## stk26 – non-specific serine/threonine protein kinase in Danio rerio

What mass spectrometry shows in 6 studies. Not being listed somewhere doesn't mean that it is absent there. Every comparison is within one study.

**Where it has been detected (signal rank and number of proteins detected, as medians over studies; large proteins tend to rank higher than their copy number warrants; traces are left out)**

• sperm; rank 1600 of 4700 (1 study)
• liver; rank 2000 of 5200 (1 study)
• larval trunk; rank 2200 of 5700 (1 study)
• atrium; rank 2200 of 5300 (1 study)
• ventricle; rank 2200 of 5000 (1 study)
• PAC2 cells; rank 3000 of 6400 (1 study)
• embryo; rank 2600 of 3800 (1 study)